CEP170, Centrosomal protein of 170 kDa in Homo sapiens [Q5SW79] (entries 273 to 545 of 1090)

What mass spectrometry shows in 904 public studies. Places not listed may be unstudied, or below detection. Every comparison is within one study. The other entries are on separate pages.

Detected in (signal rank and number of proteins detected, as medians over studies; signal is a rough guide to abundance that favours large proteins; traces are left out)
• HUVEC-CS cells | rank 1800 of 5900 (1 study)
• WI-38 cells | rank 1200 of 2500 (1 study)
• SD-1 cells | rank 1800 of 5700 (1 study)
• BE(2)-C cells | rank 1800 of 5400 (2 studies, 1700 to 1900)
• SW480 and SW620 cells | rank 1500 of 3700 (1 study)
• stem cell-derived cerebral organoids | rank 1800 of 5600 (1 study)
• glioblastoma tumor | rank 1400 of 3100 (1 study)
• Huh7 cells (Homo sapiens with SARS coronavirus) | rank 2000 of 6500 (1 study)
• MelJuSo cells | rank 1700 of 5000 (2 studies, 1200 to 2300)
• HAP1 cells | rank 2100 of 7100 (9 studies, middle half 1300 to 3100)
• HMC3 cells | rank 2200 of 8100 (2 studies, 1800 to 2700)
• iPSC-derived cardiomyocytes | rank 1900 of 6000 (5 studies, 1200 to 3500)
• breast | rank 1900 of 5900 (1 study)
• differentiated neural progenitor cells | rank 1900 of 5900 (1 study)
• pancreatic cancer cells | rank 2000 of 6300 (3 studies, 1400 to 2000)
• NCI-H1975 cells | rank 1800 of 5500 (2 studies, 1600 to 2100)
• OCI-AML2 cells | rank 1800 of 5200 (2 studies, 1000 to 2600)
• HPAF-II cells | rank 1800 of 4900 (1 study)
• aortic endothelial cells | rank 2000 of 6100 (2 studies, 1800 to 2100)
• liver endothelial cells | rank 2300 of 8400 (1 study)
• A549 cells (Homo sapiens with Influenza B virus) | rank 1800 of 5300 (1 study)
• Panc-1 cells | rank 2000 of 6200 (6 studies, 620 to 2500)
• MM.1S cells | rank 2000 of 6400 (4 studies, 1600 to 4100)
• lymphoma cell lines | rank 2400 of 9100 (1 study)
• RCC4 cells | rank 2000 of 6300 (1 study)
• BeWo b30 cells | rank 1600 of 4000 (1 study)
• U251 cells | rank 2100 of 6600 (2 studies, 2000 to 2100)
• pancreatic cancer cell lines | rank 1500 of 3500 (1 study)
• LUHMES cells | rank 1700 of 4700 (2 studies, 820 to 2700)
• WaGa cells (Homo sapiens with Merkel cell polyomavirus) | rank 1600 of 4200 (1 study)
• UM-UC-3 cells | rank 1800 of 5200 (1 study)
• LS180 cells | rank 2700 of 11000 (1 study)
• iPS cells | rank 2200 of 7100 (2 studies, 2100 to 2200)
• KURAMOCHI cells | rank 1800 of 5100 (1 study)
• HFF-1 cells (Homo sapiens with Monkeypox virus) | rank 1400 of 3000 (1 study)
• adipose-derived stem cells | rank 1400 of 3100 (1 study)
• skin-derived mast cells | rank 1600 of 4100 (1 study)
• DU145 cells | rank 2000 of 6200 (2 studies, 1900 to 2200)
• KGN cells | rank 1600 of 4100 (3 studies, 1200 to 1900)
• differentiated neurons | rank 1500 of 3200 (1 study)
• Ewing sarcoma cells | rank 2200 of 7300 (1 study)
• PL-21 cells | rank 2000 of 5700 (1 study)
• HCA2 fibroblasts | rank 1100 of 2000 (1 study)
• U2OS cells | rank 2200 of 7000 (10 studies, middle half 1600 to 2600)
• ventricular zone | rank 1300 of 2600 (1 study)
• triple-negative breast cancer cells | rank 1200 of 2300 (1 study)
• cardiac endothelial cells | rank 2400 of 8400 (1 study)
• dorsolateral prefrontal cortex | rank 1400 of 2800 (1 study)
• AC16 cells | rank 2100 of 6500 (2 studies, 2000 to 2200)
• platelets | rank 1500 of 3500 (3 studies, 1300 to 2200)
• Huh7 cells | rank 2200 of 7400 (9 studies, middle half 2100 to 3200)
• UPMM2 cells | rank 1400 of 3000 (1 study)
• Calu-3 cells (Homo sapiens with Severe acute respiratory syndrome coronavirus 2) | rank 2300 of 7400 (4 studies, 660 to 3400)
• H9 embryonic stem cells | rank 1800 of 4600 (1 study)
• middle temporal gyrus | rank 1500 of 3200 (1 study)
• mammary epithelial and breast cancer cell lines | rank 1700 of 4300 (1 study)
• iPSC-derived cardiac cells | rank 2200 of 6800 (1 study)
• A549 cells (Homo sapiens with Influenza A virus) | rank 2200 of 7100 (4 studies, 1900 to 2600)
• HFE145 cells | rank 1300 of 2400 (1 study)
• blood outgrowth endothelial cells | rank 2400 of 8300 (1 study)
• SiHa cells (Homo sapiens with Human papillomavirus type 16) | rank 1700 of 3900 (1 study)
• HCT116 cells | rank 2100 of 6000 (23 studies, middle half 1700 to 2700)
• dermal fibroblasts | rank 2000 of 5300 (10 studies, middle half 1300 to 2300)
• SW620 cells | rank 2200 of 6800 (3 studies, 2000 to 2900)
• BLM cells | rank 2300 of 7700 (1 study)
• iPSC-derived neural stem cells | rank 1000 of 1500 (1 study)
• SKOV3-IP1 cells | rank 2100 of 6300 (1 study)
• iPSC-derived neural stem cells (Homo sapiens with Dengue virus) | rank 1000 of 1500 (1 study)
• PeTa cells | rank 1600 of 3700 (1 study)
• PNT1A cells | rank 2000 of 5300 (1 study)
• induced pluripotent stem cells | rank 2400 of 7700 (14 studies, middle half 1700 to 3200)
• LX-2 cells | rank 2300 of 7300 (2 studies, 1800 to 2800)
• monocyte-derived macrophages | rank 2100 of 5700 (6 studies, 180 to 3100)
• myotubes | rank 1900 of 4800 (1 study)
• MOLM-13 cells | rank 2400 of 7600 (2 studies, 1700 to 3100)
• SK-OV-3 cells | rank 1700 of 3900 (5 studies, 890 to 2800)
• diffuse intrinsic pontine glioma cells | rank 1400 of 2600 (1 study)
• brainstem organoids | rank 1500 of 3000 (1 study)
• metastatic pancreatic ductal adenocarcinoma tumor | rank 2300 of 7000 (1 study)
• MCF10A cells | rank 2200 of 6300 (7 studies, 1200 to 3300)
• HEL92.1.7 cells | rank 2100 of 5800 (1 study)
• sensorimotor cortex | rank 1600 of 3200 (1 study)
• A549 cells | rank 2200 of 6500 (24 studies, middle half 1600 to 2900)
• T-REx-293 cells | rank 2400 of 7100 (2 studies, 1900 to 2800)
• lung tumor | rank 2300 of 6600 (3 studies, 1500 to 4400)
• WPMY-1 cells | rank 1600 of 3100 (1 study)
• HEK293 cells | rank 2200 of 6200 (40 studies, middle half 1600 to 3000)
• LN-229 cells | rank 1500 of 2900 (1 study)
• peripheral blood mononuclear cells | rank 2200 of 6100 (4 studies, 1300 to 3600)
• iPSC-derived macrophages | rank 2100 of 5300 (3 studies, 1300 to 2300)
• MDA-MB-468 cells | rank 2300 of 6700 (3 studies, 2300 to 2800)
• mature monocyte-derived dendritic cells (Homo sapiens with human herpesvirus 1) | rank 1700 of 3800 (1 study)
• PSN1 cells | rank 2700 of 8900 (1 study)
• skin fibroblasts | rank 1800 of 4100 (7 studies, 510 to 2100)
• bone marrow mesenchymal stromal cells | rank 2000 of 4800 (2 studies, 1500 to 2500)
• dental pulp stem cells | rank 1900 of 4400 (1 study)
• neuroepithelial stem cells | rank 1600 of 3200 (1 study)
• A375R cells | rank 2200 of 5600 (1 study)
• low-grade serous ovarian carcinoma cell lines | rank 2100 of 5500 (1 study)
• glioma stem cells | rank 2400 of 7000 (3 studies, 2100 to 3300)
• NCI-H838 cells | rank 1600 of 3100 (1 study)
• NT2-D1 cells | rank 2000 of 4800 (1 study)
• MUTZ-3 cells | rank 1900 of 4200 (1 study)
• pancreatic tumor | rank 2600 of 8200 (2 studies, 2300 to 3000)
• frontal cortex | rank 2100 of 5100 (2 studies, 1400 to 2800)
• SUM159PT cells | rank 2200 of 5600 (5 studies, 1200 to 3500)
• IGROV1 cells | rank 2100 of 5200 (1 study)
• MFM223 and MDA-MB-231 cells | rank 2500 of 6900 (1 study)
• keratinocytes | rank 1900 of 4000 (2 studies, 1300 to 2500)
• OCI cells | rank 1600 of 2900 (1 study)
• N/TERT keratinocytes | rank 2000 of 4700 (1 study)
• MNT-1 cells | rank 2200 of 5800 (2 studies, 1900 to 2600)
• HL-60 cells | rank 2200 of 5700 (3 studies, 1300 to 2400)
• gingival fibroblasts (Homo sapiens with Human alphaherpesvirus 1) | rank 2100 of 5200 (1 study)
• HaCaT cells | rank 2700 of 8400 (3 studies, 1800 to 4000)
• iPSC-derived midbrain dopaminergic neurons | rank 2400 of 6800 (2 studies, 1900 to 3000)
• HCT-15 cells | rank 2300 of 5900 (2 studies)
• microglia | rank 2500 of 7200 (1 study)
• T47D cells | rank 2200 of 5600 (3 studies, 2100 to 2400)
• OE33 cells | rank 2200 of 5500 (1 study)
• cerebellum | rank 1700 of 3300 (2 studies, 1600 to 1900)
• UPMM3 cells | rank 1700 of 3200 (1 study)
• OMM2.3 cells | rank 1700 of 3300 (1 study)
• pericytes | rank 2400 of 6500 (1 study)
• hCMEC/D3 cells | rank 2300 of 5500 (2 studies, 1900 to 2600)
• temporal cortex | rank 2100 of 4800 (2 studies, 1900 to 2400)
• MKL-1 cells (Homo sapiens with Merkel cell polyomavirus) | rank 1900 of 3900 (1 study)
• cultured adipocytes | rank 2400 of 6000 (1 study)
• embryonic stem cells | rank 2600 of 7200 (5 studies, 650 to 3500)
• K562 cells | rank 2400 of 6200 (19 studies, middle half 1300 to 2800)
• Huh7 cells (Homo sapiens with Severe acute respiratory syndrome coronavirus 2) | rank 2400 of 5900 (2 studies, 2100 to 2600)
• spleen | rank 1800 of 3200 (1 study)
• melanoma tumor | rank 1600 of 2700 (1 study)
• MO3.13 cells | rank 1800 of 3200 (1 study)
• HT-29 cells | rank 2900 of 8300 (4 studies, 630 to 5100)
• OPM-2 cells | rank 2800 of 8100 (1 study)
• HSMM-C3 cells | rank 2000 of 4100 (1 study)
• monocytes | rank 1900 of 3400 (2 studies, 1700 to 2000)
• H4 cells | rank 2300 of 5100 (1 study)
• iPSC-derived astrocytes | rank 2600 of 6900 (3 studies, 1800 to 2800)
• Huh7 xenograft tumor (Homo sapiens with Mus musculus) | rank 2100 of 4400 (1 study)
• Flp-In 293 cells | rank 2800 of 7700 (1 study)
• BT-474 cells | rank 2400 of 5800 (4 studies, 1800 to 3900)
• OVSAHO cells | rank 2300 of 5000 (1 study)
• hTERT-BJ-5ta fibroblasts | rank 1500 of 2300 (1 study)
• cardiac fibroblasts | rank 1800 of 3200 (2 studies, 1400 to 2200)
• Calu-3 cells | rank 2800 of 7400 (2 studies, 2300 to 3300)
• AML cells | rank 2500 of 5800 (4 studies, 740 to 3100)
• endothelial colony forming cells | rank 3000 of 8300 (1 study)
• SUIT-2 cells | rank 1600 of 2500 (1 study)
• 22Rv1 cells | rank 2500 of 6000 (4 studies, 1700 to 3100)
• HMEC-1 cells | rank 1900 of 3300 (1 study)
• colon | rank 2300 of 4800 (1 study)
• neural stem cell spheroids | rank 1700 of 2600 (1 study)
• OECM-1 cells | rank 2700 of 6700 (1 study)
• THP-1 cells (Homo sapiens with Semliki Forest virus) | rank 2300 of 4900 (1 study)
• subcutaneous adipose tissue | rank 2100 of 3900 (1 study)
• KM12SM cells | rank 2700 of 6700 (1 study)
• podocytes | rank 1800 of 2900 (1 study)
• iPSC-derived podocytes | rank 2000 of 3400 (1 study)
• JeKo-1 cells | rank 2500 of 5500 (1 study)
• HEK293 Flp-In cells | rank 3100 of 8400 (1 study)
• Hs 766T cells | rank 1800 of 2700 (1 study)
• SEM cells | rank 3100 of 8100 (1 study)
• T24 cells | rank 1900 of 3000 (3 studies, 970 to 2100)
• GAMG cells | rank 2900 of 7000 (2 studies, 2300 to 3400)
• HEL cells | rank 2500 of 5500 (1 study)
• A549 cells (Homo sapiens with Human adenovirus C serotype 5) | rank 2600 of 5600 (1 study)
• skeletal muscle fibers | rank 1900 of 3200 (1 study)
• substantia nigra | rank 2400 of 5000 (2 studies, 2200 to 2700)
• breast tumor | rank 2600 of 5800 (2 studies, 2400 to 2900)
• T2 cells | rank 2400 of 4700 (1 study)
• LPS141 cells | rank 2800 of 6600 (1 study)
• NCI-H1650 cells | rank 2000 of 3300 (1 study)
• KM12 cells | rank 2600 of 5500 (2 studies, 2000 to 3200)
• prostate cancer cells | rank 2700 of 5800 (2 studies, 430 to 4900)
• bone marrow mesenchymal progenitor cells | rank 2100 of 3500 (1 study)
• SaOS-2 cells | rank 2900 of 7000 (1 study)
• HD-MB03 cells | rank 2300 of 4300 (2 studies, 1400 to 3200)
• cultured cancer cells | rank 3200 of 8300 (1 study)
• Tig120 fibroblasts | rank 2100 of 3500 (1 study)
• VL-17A cells | rank 2800 of 6100 (1 study)
• patient-derived glioblastoma cells | rank 2300 of 4100 (1 study)
• A549-ACE2 cells (Homo sapiens with Severe acute respiratory syndrome-related coronavirus) | rank 2700 of 5700 (1 study)
• teratoma | rank 2100 of 3400 (1 study)
• LM3 cells | rank 2600 of 5300 (1 study)
• HK-2 cells | rank 2500 of 4600 (2 studies, 2000 to 2900)
• H460 cells | rank 2500 of 4800 (2 studies, 1700 to 3300)
• Caco-2 cells (Homo sapiens with Severe acute respiratory syndrome coronavirus 2) | rank 3100 of 7400 (1 study)
• H441 cells | rank 3200 of 7700 (2 studies, 2400 to 3900)
• Ramos cells | rank 2700 of 5500 (4 studies, 2400 to 3100)
• epithelial cells | rank 1900 of 2900 (1 study)
• neutrophils | rank 2000 of 2900 (2 studies, 1700 to 2200)
• 3D bone model | rank 2100 of 3300 (1 study)
• MV4-11 cells | rank 3000 of 6700 (5 studies, 1500 to 3500)
• JHOC-5 cells | rank 3000 of 6900 (2 studies, 2900 to 3200)
• SK-BR-3 cells | rank 2800 of 5600 (1 study)
• head and neck squamous cell carcinoma tumor | rank 3500 of 9200 (1 study)
• right atrium | rank 2700 of 5200 (1 study)
• trophectoderm-like cells | rank 3400 of 8600 (1 study)
• SW480 cells | rank 3200 of 7400 (6 studies, 1400 to 5300)
• pluripotent stem cells | rank 2800 of 5600 (1 study)
• SCaBER cells | rank 2700 of 5400 (1 study)
• thymus | rank 2100 of 3100 (1 study)
• Jurkat cells | rank 3200 of 7100 (10 studies, middle half 2600 to 3500)
• VCaP cells | rank 3200 of 7100 (1 study)
• MEG-01 cells | rank 3200 of 7300 (2 studies, 3100 to 3300)
• iPSC-derived microglia | rank 3100 of 6700 (2 studies, 1600 to 4600)
• monocyte-derived mature dendritic cells (Homo sapiens with Human alphaherpesvirus 1) | rank 2400 of 3900 (1 study)
• placenta barrier model | rank 3200 of 7000 (1 study)
• stem cell-derived islets | rank 2600 of 4700 (1 study)
• HMy2.C1R cells | rank 3400 of 7700 (1 study)
• HEK293A cells | rank 2600 of 4400 (1 study)
• choroid plexus organoids | rank 3100 of 6300 (1 study)
• EBC-1 cells | rank 3300 of 7100 (1 study)
• dentate gyrus | rank 2700 of 4900 (1 study)
• colon cancer cells | rank 3000 of 6100 (1 study)
• Capan-2 cells | rank 2800 of 4900 (1 study)
• synovial membrane | rank 3300 of 7000 (1 study)
• SK-N-BE(2)-C cells | rank 2700 of 4700 (1 study)
• lung adenocarcinoma cells | rank 3400 of 7100 (2 studies, 2600 to 4200)
• KM12C cells | rank 3300 of 6800 (1 study)
• glioblastoma stem cells | rank 2400 of 3400 (1 study)
• SK-MEL-239 cells | rank 2800 of 4700 (1 study)
• pheochromocytoma cells | rank 2400 of 3600 (1 study)
• skin | rank 2800 of 4700 (1 study)
• OV81.2 cells | rank 3500 of 7200 (1 study)
• temporal lobe | rank 2600 of 3800 (1 study)
• skeletal muscle | rank 3000 of 5100 (1 study)
• DLD-1 cells | rank 4000 of 8900 (3 studies, 3300 to 4200)
• QBI-293 cells | rank 3500 of 7000 (1 study)
• heart left ventricle | rank 3500 of 6800 (2 studies, 3400 to 3600)
• MCF-7 cells | rank 3600 of 7400 (11 studies, middle half 2300 to 4700)
• skin tumor | rank 3400 of 6500 (1 study)
• monocyte-derived mature dendritic cells | rank 2700 of 3900 (1 study)
• NIH:OVCAR-3 cells | rank 3000 of 4900 (1 study)
• blood neutrophils | rank 2900 of 4500 (2 studies, 2800 to 3000)
• NCI-H660 cells | rank 4200 of 9500 (1 study)
• high-grade glioma | rank 2900 of 4600 (1 study)
• RKO cells | rank 3700 of 7100 (4 studies, 1200 to 4900)
• CD4+ T cells | rank 3900 of 7700 (2 studies, 3200 to 4500)
• cervical squamous cell carcinoma cells | rank 3500 of 6300 (1 study)
• gastric cancer cell lines | rank 3800 of 7500 (1 study)
• tonsil | rank 3100 of 5000 (1 study)
• intermediate monocytes | rank 2800 of 4100 (1 study)
• iPSC-derived cardiomyocyte differentiation culture | rank 2900 of 4400 (1 study)
• IMR-90 cells | rank 3900 of 7500 (1 study)
• leukemic stem/progenitor cells | rank 4000 of 7800 (1 study)
• KYSE-270 cells | rank 4100 of 8300 (1 study)
• LP-1 cells | rank 4100 of 8100 (1 study)
• LGG275 astrocytoma cells | rank 3300 of 5300 (1 study)
• HepG2 cells | rank 3900 of 7400 (12 studies, middle half 2800 to 4400)
• NCI-H2030 cells | rank 3500 of 5600 (2 studies, 3400 to 3600)
• CaOV3 cells | rank 3300 of 5000 (1 study)
• KMS-34 cells | rank 3200 of 4700 (1 study)
• N/TERT-1 keratinocytes | rank 3900 of 6900 (1 study)
• Caco-2 cells | rank 3900 of 7100 (2 studies, 3100 to 4700)
• HBEC3-KT cells | rank 3200 of 4600 (1 study)
• LNCaP cells | rank 3800 of 6600 (3 studies, 3500 to 4500)
• ovarian tumor | rank 4000 of 7300 (3 studies, 3100 to 4900)
• A673 cells | rank 3800 of 6300 (1 study)
• mobilized peripheral blood CD34+ cells | rank 4300 of 8300 (1 study)
• peripheral blood leukemia cells | rank 3600 of 5700 (2 studies, 3500 to 3700)
• A431 cells | rank 4300 of 8000 (2 studies, 3500 to 5200)
• iPSC-derived midbrain progenitor cells | rank 4000 of 6700 (1 study)
• naive T cells | rank 3700 of 5400 (1 study)
• LNCaP AI cells | rank 4200 of 6700 (1 study)
• adrenal gland | rank 4300 of 6900 (2 studies, 3900 to 4800)
• colon organoids | rank 4500 of 7500 (1 study)
• MCF7 and T47D cells | rank 4600 of 7400 (1 study)
• OV231 cells | rank 4700 of 7200 (1 study)
• cardiac organoids | rank 4500 of 6600 (1 study)
• liver | rank 4900 of 7500 (2 studies)